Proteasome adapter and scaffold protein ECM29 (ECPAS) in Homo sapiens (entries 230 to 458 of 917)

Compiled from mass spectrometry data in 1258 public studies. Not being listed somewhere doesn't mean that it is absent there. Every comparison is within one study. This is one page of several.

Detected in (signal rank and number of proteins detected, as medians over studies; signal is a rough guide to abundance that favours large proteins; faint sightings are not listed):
- urothelial tumor cells  no. 850 of 3700 (1 study)
- HL-60 cells  no. 950 of 4600 (6 studies, 180 to 1700)
- H441 cells  no. 1200 of 7600 (3 studies, 930 to 1800)
- A549 cells (Homo sapiens with Influenza A virus)  no. 1300 of 8600 (3 studies, 610 to 2200)
- hESC-derived organoids  no. 1200 of 7200 (1 study)
- AsPC-1 cells  no. 1000 of 5300 (2 studies, 820 to 1200)
- pericytes (Homo sapiens with Severe acute respiratory syndrome coronavirus 2)  no. 1100 of 6500 (1 study)
- cardiac endothelial cells  no. 1300 of 8400 (1 study)
- ES-2 cells  no. 990 of 4800 (1 study)
- liver sinusoidal endothelial cells  no. 1200 of 6800 (1 study)
- UMRC-2 cells  no. 700 of 2400 (1 study)
- SIG-M5 cells  no. 1100 of 5800 (1 study)
- LS174T cells  no. 990 of 4700 (2 studies, 890 to 1100)
- HAP1 cells  no. 1200 of 7000 (12 studies, middle half 670 to 1500)
- 2102Ep cells  no. 820 of 3200 (1 study)
- Caco-2 cells (Homo sapiens with Severe acute respiratory syndrome coronavirus 2)  no. 1000 of 5100 (4 studies, 820 to 1300)
- aortic endothelial cells  no. 1100 of 6100 (2 studies, 1100 to 1200)
- colon organoids  no. 1100 of 5400 (2 studies, 400 to 1700)
- Huh1 cells  no. 1100 of 5900 (2 studies, 250 to 2000)
- IGROV1 cells  no. 1000 of 5200 (1 study)
- NCI-H838 cells  no. 820 of 3100 (1 study)
- DU145 cells  no. 1100 of 6200 (2 studies, 980 to 1300)
- SiHa cells (Homo sapiens with Human papillomavirus type 16)  no. 920 of 3900 (1 study)
- pancreatic cancer cells  no. 1200 of 6300 (3 studies, 740 to 2300)
- HEK293T cells  no. 1100 of 5300 (46 studies, middle half 850 to 1600)
- AML blasts  no. 1100 of 5800 (2 studies, 730 to 1500)
- A549 cells (Homo sapiens with Severe acute respiratory syndrome coronavirus 2)  no. 950 of 4100 (4 studies, 560 to 1700)
- HPNE cells  no. 1000 of 4900 (1 study)
- meibomian gland carcinoma cells  no. 910 of 3800 (1 study)
- enteroids  no. 1200 of 6300 (1 study)
- SW1463 cells  no. 1400 of 8600 (1 study)
- HUVEC  no. 1200 of 6300 (6 studies, 500 to 1600)
- RH36 cells  no. 990 of 4300 (1 study)
- WM239A cells  no. 1300 of 7200 (1 study)
- glioblastoma cells  no. 1300 of 7200 (3 studies, 220 to 1600)
- H1299 cells  no. 1300 of 7300 (3 studies, 930 to 3200)
- LM3 cells  no. 1100 of 5300 (1 study)
- HEK293 Flp-In cells  no. 1400 of 8400 (1 study)
- ACH-3P cells  no. 780 of 2600 (1 study)
- HaCaT cells  no. 960 of 3900 (7 studies, 540 to 1600)
- MUTZ-3 cells  no. 990 of 4200 (1 study)
- HBEC3-KT cells  no. 1000 of 4600 (1 study)
- RPTEC/TERT1 cells  no. 890 of 3300 (2 studies, 790 to 990)
- U-87 MG cells  no. 1100 of 5200 (4 studies, 650 to 1700)
- HLE-B3 cells  no. 1000 of 4600 (1 study)
- LP-1 cells  no. 1400 of 8100 (1 study)
- NIH:OVCAR-3 cells  no. 1100 of 4900 (1 study)
- HD-MB03 cells  no. 1000 of 4300 (2 studies, 640 to 1400)
- MIA PaCa-2 cells  no. 1100 of 5200 (12 studies, middle half 770 to 1300)
- SK-MEL-28 cells  no. 1300 of 7000 (2 studies, 910 to 1700)
- esophagus  no. 1200 of 5800 (3 studies, 880 to 1300)
- luminal progenitor cells  no. 1200 of 5800 (1 study)
- medulloblastoma  no. 1400 of 7700 (2 studies, 1300 to 1500)
- SW480 and SW620 cells  no. 950 of 3700 (1 study)
- Expi293F cells  no. 920 of 3400 (1 study)
- HEK293 cells  no. 1200 of 5700 (50 studies, middle half 670 to 1600)
- HT-29 cells  no. 1400 of 7500 (5 studies, 910 to 2200)
- differentiated neural progenitor cells  no. 1200 of 5900 (1 study)
- gastric cancer cell lines  no. 1400 of 7500 (1 study)
- 92-1 cells  no. 860 of 2900 (1 study)
- HCT116 cells  no. 1200 of 5300 (33 studies, middle half 720 to 1500)
- bone marrow plasma cells  no. 1100 of 4900 (2 studies, 660 to 1600)
- low-grade serous ovarian carcinoma cell lines  no. 1200 of 5500 (1 study)
- A2780 cells  no. 1400 of 7300 (3 studies, 840 to 1500)
- 786-O cells  no. 700 of 1900 (2 studies, 590 to 810)
- MO3.13 cells  no. 790 of 2400 (2 studies, 410 to 1200)
- K562 cells  no. 1200 of 5900 (22 studies, middle half 980 to 1500)
- Caco-2 cells  no. 1200 of 5200 (5 studies, 630 to 1600)
- OVCAR-8 cells  no. 1300 of 6000 (3 studies, 490 to 2100)
- SKM-1 cells  no. 1300 of 6000 (1 study)
- dental pulp stem cells  no. 1100 of 4400 (1 study)
- HK-2 cells (Homo sapiens with Severe acute respiratory syndrome coronavirus 2)  no. 1100 of 4300 (1 study)
- DLD-1 cells  no. 1100 of 4200 (8 studies, middle half 900 to 1300)
- SET-2 cells  no. 1300 of 5900 (1 study)
- bronchial epithelial cells (Homo sapiens with Severe acute respiratory syndrome-related coronavirus)  no. 1200 of 5400 (1 study)
- medulloblastoma tumor  no. 1500 of 8300 (1 study)
- SNU-387 cells  no. 1300 of 6300 (2 studies, 1100 to 1500)
- prostate cancer organoids  no. 1400 of 7100 (1 study)
- iPSC-derived endothelial cells  no. 1400 of 6700 (1 study)
- brain microvascular endothelial cells  no. 1200 of 5300 (3 studies, 1200 to 1700)
- HEK293T cells (Homo sapiens with Severe acute respiratory syndrome coronavirus 2)  no. 1200 of 5200 (1 study)
- MCF-7 cells  no. 1100 of 4600 (30 studies, middle half 770 to 1900)
- endothelial colony forming cells  no. 1500 of 8300 (1 study)
- LPS141 cells  no. 1400 of 6600 (1 study)
- bronchial epithelial cells (Homo sapiens with Severe acute respiratory syndrome coronavirus 2)  no. 1200 of 5400 (1 study)
- tumor  no. 1300 of 6200 (1 study)
- JHOC-5 cells  no. 1400 of 6900 (2 studies, 960 to 1800)
- PL-21 cells  no. 1300 of 5700 (1 study)
- skin fibroblasts  no. 1100 of 4100 (9 studies, middle half 940 to 1600)
- pancreatic duct-like organoids  no. 1100 of 4200 (1 study)
- ABC-1 cells  no. 990 of 3300 (1 study)
- peripheral blood leukocytes  no. 1100 of 4100 (1 study)
- H1688 cells  no. 800 of 2200 (1 study)
- bone marrow mesenchymal progenitor cells  no. 1000 of 3500 (1 study)
- low-density neutrophils  no. 990 of 3200 (1 study)
- T-REx-293 cells  no. 1500 of 7100 (2 studies, 870 to 2100)
- LN-229 cells  no. 940 of 2900 (1 study)
- Flp-In 293 cells  no. 1500 of 7700 (1 study)
- cerebral organoids  no. 1400 of 6100 (6 studies, 930 to 2600)
- RD cells (Homo sapiens with Enterovirus A71)  no. 890 of 2600 (1 study)
- gingival fibroblasts (Homo sapiens with Human alphaherpesvirus 1)  no. 1300 of 5200 (1 study)
- SW48 cells  no. 1000 of 3400 (1 study)
- trophoblast stem cells  no. 1300 of 5200 (2 studies, 360 to 2200)
- skeletal muscle fibers  no. 850 of 2300 (6 studies, 740 to 1500)
- KARPAS-45 cells  no. 1000 of 3400 (1 study)
- PC-3 cells  no. 1400 of 5800 (10 studies, middle half 1000 to 1700)
- trophectoderm stem cells  no. 980 of 3000 (1 study)
- SW480 cells  no. 1500 of 6700 (8 studies, middle half 860 to 1800)
- spleen  no. 1000 of 3200 (1 study)
- SeAx cells  no. 1100 of 3500 (1 study)
- BT-474 cells  no. 1400 of 5800 (4 studies, 130 to 2100)
- THP-1 cells (Homo sapiens with Semliki Forest virus)  no. 1300 of 4900 (1 study)
- T47D cells  no. 1200 of 4300 (8 studies, middle half 780 to 1600)
- patient-derived glioblastoma cells  no. 1200 of 4100 (1 study)
- iPSC-derived cardioids  no. 1200 of 4600 (1 study)
- SK-BR-3 cells  no. 1400 of 5600 (3 studies, 140 to 3900)
- HMy2.C1R cells  no. 1600 of 7700 (1 study)
- iPSC-derived cardiomyocyte differentiation culture  no. 1200 of 4400 (1 study)
- hepatic stellate cells  no. 1500 of 6400 (1 study)
- valve interstitial cells  no. 1600 of 7600 (1 study)
- sonicate fluid  no. 960 of 2700 (1 study)
- PC-3 and PC-3M cells  no. 940 of 2600 (1 study)
- ovarian tumor  no. 1600 of 7300 (3 studies, 1300 to 2400)
- astrocytes (Homo sapiens with Severe acute respiratory syndrome coronavirus 2)  no. 1400 of 5600 (1 study)
- stem cell-derived cardiomyocyte aggregates  no. 1200 of 4000 (1 study)
- skeletal muscle  no. 860 of 2200 (13 studies, middle half 740 to 1100)
- SEM cells  no. 1700 of 8100 (1 study)
- SW620 cells  no. 1500 of 6700 (4 studies, 950 to 2800)
- OE33 cells  no. 1300 of 4600 (2 studies, 1100 to 1500)
- KM12 cells  no. 1400 of 5500 (2 studies, 780 to 2000)
- glioblastoma stem cells  no. 1000 of 2900 (2 studies, 640 to 1400)
- HCT-15 cells  no. 1400 of 5400 (1 study)
- HepAD38 cells  no. 1200 of 4400 (1 study)
- macrophages  no. 1100 of 3600 (2 studies, 960 to 1300)
- OVSAHO cells  no. 1300 of 5000 (1 study)
- U251 cells  no. 1400 of 5400 (3 studies, 700 to 1700)
- type 2 skeletal muscle fibers  no. 830 of 1900 (1 study)
- bone marrow mesenchymal stromal cells  no. 1300 of 4800 (2 studies, 700 to 2000)
- CHP-212 cells  no. 830 of 1900 (1 study)
- MCF10A cells  no. 1400 of 5600 (9 studies, middle half 870 to 1800)
- iPSC-derived cortical neurons  no. 1400 of 5500 (2 studies, 730 to 2100)
- KGN cells  no. 1200 of 4100 (3 studies, 930 to 1900)
- DKFZ-BT66 cells  no. 1500 of 5700 (1 study)
- mammary xenograft tumor (Homo sapiens with Mus musculus)  no. 1700 of 8100 (1 study)
- induced neurons  no. 1500 of 5900 (5 studies, 970 to 2100)
- H226 cells  no. 1100 of 3100 (1 study)
- MOLM-13 cells  no. 1300 of 4800 (4 studies, 880 to 2000)
- AGS cells  no. 1400 of 5300 (3 studies, 1200 to 1500)
- activated CD4+ T cells  no. 1100 of 3400 (1 study)
- melanoma  no. 1700 of 7300 (3 studies, 1100 to 3100)
- dermal fibroblasts  no. 1500 of 5700 (9 studies, middle half 1300 to 1800)
- Ishikawa cells  no. 1400 of 5400 (2 studies, 940 to 1900)
- myospheres  no. 960 of 2500 (1 study)
- HPAC cells  no. 950 of 2400 (3 studies, 620 to 1300)
- peripheral blood leukemia cells  no. 1500 of 5600 (3 studies, 1400 to 1700)
- cardiac microtissue  no. 1100 of 3300 (1 study)
- NB4 cells  no. 1400 of 4900 (2 studies, 980 to 1800)
- sperm  no. 1200 of 4000 (7 studies, 170 to 2500)
- exocrine pancreas parenchyma  no. 1500 of 5900 (1 study)
- LX-2 cells  no. 1700 of 7300 (2 studies, 1500 to 1900)
- induced regulatory T cells  no. 1200 of 3500 (1 study)
- 22Rv1 cells  no. 1400 of 5100 (9 studies, middle half 1100 to 1500)
- CD4+ CAR-T cells  no. 1400 of 5100 (1 study)
- liver spheroids  no. 1500 of 5900 (1 study)
- iPSC-derived cardiomyocytes  no. 1500 of 6000 (7 studies, 950 to 2600)
- Caki-1 cells  no. 1100 of 2800 (2 studies, 610 to 1500)
- SK-N-BE(2) cells (Homo sapiens with Human alphaherpesvirus 3)  no. 1500 of 5600 (1 study)
- AC16 cells  no. 1600 of 6500 (2 studies, 1300 to 2000)
- podocytes  no. 1000 of 2700 (2 studies, 670 to 1400)
- EBC-1 cells  no. 1700 of 7100 (1 study)
- colorectal cancer organoids  no. 1600 of 6300 (2 studies, 590 to 2600)
- coronary artery smooth muscle cells  no. 1200 of 3600 (2 studies, 1000 to 1400)
- pluripotent stem cells  no. 1500 of 5600 (1 study)
- subcutaneous adipose tissue  no. 1300 of 3900 (3 studies, 1300 to 2200)
- TT cells  no. 1800 of 8100 (1 study)
- prostate cancer cells  no. 1800 of 8400 (2 studies, 1800 to 1900)
- myocardium  no. 1600 of 6000 (1 study)
- platelets  no. 1200 of 3300 (4 studies, 730 to 1900)
- astrocytes (Homo sapiens with Human immunodeficiency virus 1 with Severe acute respiratory syndrome coronavirus 2)  no. 1500 of 5600 (1 study)
- neuroblastoma cells  no. 1100 of 2700 (2 studies, 900 to 1200)
- THP-1 macrophages  no. 1400 of 4800 (8 studies, middle half 900 to 1700)
- paraganglioma  no. 1200 of 3500 (1 study)
- NCI-H1975 cells  no. 1500 of 5500 (2 studies, 1200 to 1800)
- Flp-In T-REx 293 cells  no. 1900 of 8300 (1 study)
- red blood cells  no. 630 of 930 (1 study)
- brown adipocytes  no. 1100 of 3100 (1 study)
- heart left ventricle  no. 1400 of 4300 (4 studies, 1000 to 1700)
- cardiac fibroblasts  no. 1000 of 2400 (1 study)
- bronchial epithelial cells  no. 1300 of 3700 (3 studies, 1000 to 2000)
- HT-1080 cells  no. 1500 of 5000 (5 studies, 520 to 1600)
- soleus muscle  no. 1400 of 4700 (2 studies, 1200 to 1600)
- cortical organoids  no. 1500 of 4900 (4 studies, 270 to 2000)
- CD34+ bone marrow cells  no. 1300 of 4100 (1 study)
- colon cancer cells  no. 1600 of 6100 (1 study)
- A375R cells  no. 1600 of 5600 (1 study)
- heart  no. 1400 of 4200 (3 studies, 340 to 2700)
- SH-SY5Y cells  no. 1800 of 7100 (15 studies, middle half 1000 to 2200)
- HepG2 cells  no. 1600 of 6000 (20 studies, middle half 1000 to 2000)
- MKL-1 cells (Homo sapiens with Merkel cell polyomavirus)  no. 1300 of 3900 (1 study)
- Huh7 cells  no. 1800 of 7300 (10 studies, middle half 960 to 2600)
- RPMI-8226 cells  no. 1700 of 6200 (2 studies, 1300 to 2000)
- bone marrow leukemic blasts  no. 990 of 2200 (1 study)
- THP-1 cells (Homo sapiens with Mycobacterium marinum)  no. 1200 of 3100 (1 study)
- CHLA-266 cells  no. 1100 of 2700 (1 study)
- Caki-2 cells  no. 1200 of 3300 (1 study)
- Mast97 cells  no. 2000 of 8700 (1 study)
- pancreatic islets  no. 1500 of 4700 (3 studies, 1300 to 1800)
- Calu-3 cells (Homo sapiens with Severe acute respiratory syndrome coronavirus 2)  no. 1800 of 7400 (4 studies, 590 to 2600)
- iPSC-derived macrophages  no. 1400 of 4500 (4 studies, 1100 to 2300)
- KURAMOCHI cells  no. 1500 of 5100 (1 study)
- ALL-SIL cells  no. 1200 of 3300 (1 study)
- MV4-11 cells  no. 1800 of 6700 (5 studies, 880 to 2100)
- intestine  no. 1100 of 2600 (1 study)
- H292 cells  no. 880 of 1700 (1 study)
- BLM cells  no. 1900 of 7700 (1 study)
- myoblasts  no. 1100 of 2700 (2 studies, 670 to 1600)
- colon mucosa  no. 1200 of 3300 (3 studies, 1200 to 1500)
- SK-N-BE(2) cells  no. 1800 of 6600 (2 studies, 1600 to 1900)
- type 1 skeletal muscle fibers  no. 940 of 1900 (1 study)
- A431/CCKBR cells  no. 1300 of 3500 (1 study)
- pancreatic tumor  no. 2000 of 8200 (2 studies, 1100 to 2900)
- ERα-CALUX cells  no. 1500 of 4700 (1 study)
- skin organoid epidermis  no. 1800 of 7100 (1 study)
- bronchoalveolar lavage fluid  no. 1500 of 4600 (1 study)
- lung  no. 1600 of 5300 (6 studies, 920 to 2800)
- left ventricle  no. 1600 of 5300 (4 studies, 1300 to 2400)
- SU.86.86 cells  no. 2000 of 7900 (1 study)
- iPSC-derived podocytes  no. 1300 of 3400 (1 study)
- memory T cells  no. 1600 of 5500 (1 study)